Title: Bos taurus ABHD11 sn-1-specific diacylglycerol lipase ABHD11 [Q3SZ73]

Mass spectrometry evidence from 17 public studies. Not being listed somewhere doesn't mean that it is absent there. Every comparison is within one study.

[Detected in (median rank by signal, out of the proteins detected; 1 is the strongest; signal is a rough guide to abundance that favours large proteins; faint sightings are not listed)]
- kidney  rank 480 of 5200 (1 study)
- 4-6 cell embryo  rank 280 of 1600 (1 study)
- embryo  rank 370 of 1700 (1 study)
- arcuate nucleus  rank 680 of 4300 (1 study)
- soft palate epithelial cells (Bos taurus with Foot-and-mouth disease virus)  rank 570 of 2400 (1 study)
- 8-12 cell embryo  rank 460 of 1600 (1 study)
- cerebral cortex  rank 540 of 1200 (1 study)
- blastocyst  rank 800 of 2200 (2 studies, 480 to 1100)
- rumen epithelium  rank 980 of 3000 (1 study)
- sperm  rank 980 of 2500 (1 study)
- anterior pituitary  rank 1600 of 3800 (1 study)
- testis  rank 1800 of 4400 (1 study)
- submandibular gland  rank 1600 of 3100 (1 study)
- granulosa cells  rank 1900 of 4100 (1 study)
- MDBK cells (Bos taurus with Caprine alphaherpesvirus 1)  rank 1800 of 3100 (1 study)
- MDBK cells  rank 1800 of 3100 (1 study)
- myoblasts  rank 3300 of 4800 (1 study)

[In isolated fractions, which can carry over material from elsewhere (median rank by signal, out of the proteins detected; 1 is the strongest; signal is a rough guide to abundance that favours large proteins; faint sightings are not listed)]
- heart, mitochondria  rank 360 of 3500 (1 study)

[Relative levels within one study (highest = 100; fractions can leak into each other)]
- endometrium decellularized extracellular matrix 100, ovarian cortex decellularized extracellular matrix 48, oviduct decellularized extracellular matrix 46, ovarian medulla decellularized extracellular matrix 29

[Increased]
- conventional differentiation medium vs undifferentiated myoblasts in myoblast medium — primary bovine myoblast lines derived from skeletal muscle and expanded in culture — 1.9x (n=2)